== Anionic metabolites in human blood plasma from the control group of a Thai sepsis cohort (LC-MS negative mode) [1-184 of 368] ==

Plasma was collected from adults in a prospective infection cohort at a hospital in northeastern Thailand, a region where melioidosis (Burkholderia pseudomallei infection) is a frequent cause of sepsis. This page covers the study's control group. The negative-mode reversed-phase method of a commercial untargeted platform detects free fatty acids, organic acids, bile acids, steroid sulfates and many diet- and microbe-derived conjugates.

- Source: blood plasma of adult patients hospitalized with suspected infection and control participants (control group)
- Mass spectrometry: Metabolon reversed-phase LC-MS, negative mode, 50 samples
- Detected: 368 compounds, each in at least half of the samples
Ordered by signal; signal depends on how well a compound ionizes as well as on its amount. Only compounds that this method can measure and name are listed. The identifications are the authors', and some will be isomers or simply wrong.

rank,name,found_in
1,Palmitic acid,50/50
2,Oleic acid or Vaccenic acid,50/50
3,Stearic acid,50/50
4,Linoleic acid,50/50
5,Citric acid,50/50
6,Palmitoleic acid,50/50
7,Myristic acid,50/50
8,p-Cresol sulfate,50/50
9,Uric acid,50/50
10,Arachidonic acid,50/50
11,Phenol sulfate,50/50
12,DHA,50/50
13,"1,5-Anhydroglucitol",50/50
14,FA 12:0,50/50
15,4-Methyl-2-oxopentanoic acid,50/50
16,CMPF,50/50
17,FA 18:3,50/50
18,3-Methyl-2-oxopentanoic acid,50/50
19,Aconitic acid,50/50
20,FA 20:3,50/50
21,Sulfate (tentative),50/50
22,Pentadecanoic acid,50/50
23,MG 16:0,50/50
24,Hippuric acid,50/50
25,Androstenediol disulfate,50/50
26,Histidine,50/50
27,FA 17:0,50/50
28,Indoxyl sulfate,50/50
29,FA 22:5,50/50
30,Malic acid,50/50
31,2-Hydroxypalmitic acid,50/50
32,LPC 0:0/16:0 (tentative),50/50
33,MG 18:1,50/50
34,Pyroglutamic acid,50/50
35,FA 20:1,50/50
36,DHEA sulfate,50/50
37,FA 22:4,50/50
38,Glycochenodeoxycholic acid,50/50
39,FA 20:2,50/50
40,Hydroxy-CMPF (tentative),50/50
41,Catechol sulfate,50/50
42,Uridine,50/50
43,Pregnenediol disulfate (tentative),50/50
44,FA 20:0,50/50
45,Phenylacetylglutamine,50/50
46,3-Methyl-2-oxobutanoic acid,50/50
47,CMPF (tentative),50/50
48,FA 14:1,50/50
49,FA 17:1,50/50
50,EPA,50/50
51,Oxalic acid,50/50
52,4-Hydroxyphenyllactic acid,50/50
53,4-Methylcatechol sulfate,50/50
54,4-Allylphenol sulfate,50/50
55,FA 10:0,50/50
56,Indolelactic acid,50/50
57,MG 18:2,50/50
58,Androsterone sulfate,50/50
59,4-Vinylphenol sulfate,50/50
60,Pseudouridine,50/50
61,LPI 20:4 (tentative),50/50
62,LPI 18:0,50/50
63,3-Hydroxypyridine sulfate,50/50
64,FA 8:0,50/50
65,Glycolithocholic acid sulfate (tentative),50/50
66,Glycocholenic acid sulfate (tentative),50/50
67,Octadecenedioic acid,50/50
68,Glycocholic acid,50/50
69,FA 19:1,50/50
70,Glycerol,50/50
71,Chenodeoxycholic acid,41/50
72,Pregnenetriol disulfate (tentative),50/50
73,Deoxycholic acid,32/50
74,FA 6:0,50/50
75,"5alpha-Androstane-3beta,17beta-diol disulfate",50/50
76,Glycodeoxycholic acid,26/50
77,Indoleacetic acid,50/50
78,Pregnenediol sulfate (tentative),50/50
79,FA 14:2 (tentative),50/50
80,Methyl 4-hydroxybenzoate sulfate,50/50
81,7-HOCA,50/50
82,FA 11:1,50/50
83,Nonanoic acid,50/50
84,Epiandrosterone sulfate,49/50
85,FA 16:2,50/50
86,Pantothenic acid,50/50
87,MG 16:1 (tentative),50/50
88,N-delta-Acetylornithine,50/50
89,Nonadecanoic acid,50/50
90,4-Pyridoxic acid,50/50
91,FA 12:1,50/50
92,Guaiacol sulfate,50/50
93,LPI 18:1,50/50
94,FA 7:0,50/50
95,3-Hydroxytetradecanoic acid,50/50
96,LPI 18:2 (tentative),50/50
97,"2,3-Dihydroxy-5-methylthio-4-pentenoic acid (tentative)",50/50
98,Taurochenodeoxycholic acid,49/50
99,Isoursodeoxycholic acid,50/50
100,FA 22:1,50/50
101,LPI 16:0 (tentative),50/50
102,FA 10:1 (tentative),50/50
103,"5,6-Dihydrouridine",50/50
104,Androstenediol monosulfate,50/50
105,Glycoursodeoxycholic acid,50/50
106,4-Ethylcatechol sulfate,49/50
107,LPE 18:0 (tentative),50/50
108,3-Hydroxyisovaleric acid,50/50
109,16alpha-Hydroxy-DHEA 3-sulfate,50/50
110,MG 14:0,50/50
111,3-Methylhistidine,50/50
112,N-Formylmethionine,50/50
113,Tartronic acid,50/50
114,3beta-Hydroxy-5-cholestenoic acid,50/50
115,Pregnenetriol sulfate (tentative),49/50
116,13-HODE or 9-HODE,50/50
117,Perfluorooctanesulfonic acid,50/50
118,Paraxanthine,44/50
119,Phenyllactic acid,50/50
120,FA 12:1 (tentative),50/50
121,Taurolithocholic acid 3-sulfate,50/50
122,Taurocholenate sulfate (tentative),50/50
123,6-Hydroxyindole sulfate,50/50
124,2-Hydroxynervonic acid (tentative),50/50
125,Indolepropionic acid,50/50
126,16-Hydroxypalmitic acid,50/50
127,4-Hydroxyhippuric acid,50/50
128,Glycochenodeoxycholic acid 3-sulfate,47/50
129,"3beta,7alpha-Dihydroxy-5-cholestenoic acid",47/50
130,"1,7-Dimethyluric acid",48/50
131,Phytanic acid,50/50
132,Glycodeoxycholic acid 3-sulfate,41/50
133,2-Hydroxydecanoic acid,50/50
134,3-Methoxycatechol sulfate,50/50
135,3-Hydroxyhippuric acid,48/50
136,1-Methylxanthine,43/50
137,Isovaleric acid,50/50
138,O-Sulfotyrosine,50/50
139,Dodecanedioic acid,50/50
140,FA 12:2 (tentative),50/50
141,2-Hydroxy-3-methylvaleric acid,50/50
142,Stearidonic acid,44/50
143,Octadecadienedioic acid (tentative),50/50
144,4-Ethylphenyl sulfate,49/50
145,Tartaric acid,48/50
146,3-Methylcatechol sulfate,50/50
147,FA 19:0,50/50
148,FA 22:2,50/50
149,2-Hydroxyphytanic acid (tentative),50/50
150,Hexadecanedioic acid,50/50
151,Cholic acid,50/50
152,Benzoic acid,50/50
153,"5alpha-Pregnane-3beta,20alpha-diol disulfate",49/50
154,4-Allylcatechol sulfate,50/50
155,3-Hydroxydecanoic acid,50/50
156,Cortisol,50/50
157,21-Hydroxypregnenolone disulfate,50/50
158,Glycochenodeoxycholic acid glucuronide,50/50
159,3-Hydroxydodecanoic acid,50/50
160,9-Hydroxystearic acid,38/50
161,2-Hydroxyisocaproic acid,50/50
162,Eicosanedioic acid,50/50
163,5-Methyluridine,50/50
164,Ursodeoxycholic acid,48/50
165,Taurocholic acid,50/50
166,Butyric acid or Isobutyric acid,50/50
167,Taurodeoxycholic acid,31/50
168,Tetradecanedioic acid,50/50
169,Sebacic acid,50/50
170,Octadecanedioic acid,50/50
171,3-Hydroxyoctanoic acid,50/50
172,Pregnenolone sulfate,48/50
173,Dopamine 3-O-sulfate,50/50
174,2-Oxooctanoic acid,50/50
175,Glycoursodeoxycholic acid sulfate,48/50
176,MG 20:4,47/50
177,3-(3-Hydroxyphenyl)propionic acid,42/50
178,Lithocholic acid sulfate,42/50
179,5-Hydroxy-2-methylpyridine sulfate,35/50
180,LPA 18:2 (tentative),50/50
181,S-Methylcysteine,50/50
182,3-Phenylpropanoic acid,50/50
183,Kynurenic acid,50/50
184,"1,2,3-Benzenetriol sulfate",47/50

Free fatty acids lead the list: palmitic, oleic, stearic and linoleic acids. Gut microbial co-metabolites such as p-cresol sulfate, phenol sulfate, indoxyl sulfate and hippuric acid are also prominent, along with sulfated adrenal steroids like DHEA sulfate. Environmental compounds such as perfluorooctanesulfonic acid are detected and reflect exposure.